# ZEAMMB73_Zm00001d042869 Aldose reductase, Zea mays

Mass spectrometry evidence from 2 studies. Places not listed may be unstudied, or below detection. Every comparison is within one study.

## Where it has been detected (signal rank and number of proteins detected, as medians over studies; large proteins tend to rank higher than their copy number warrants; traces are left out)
  root (Zea mays with Herbaspirillum seropedicae): rank 700 of 1000 (1 study)

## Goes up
  water stress vs well-watered, in leaves of drought-sensitive popcorn inbred line L61 (Zea mays var. everta): 1.7-fold (n=3)
  water stress vs well-watered, in leaves of drought-tolerant popcorn inbred line L71 (Zea mays var. everta): quantified only in tolerant stressed (n=3)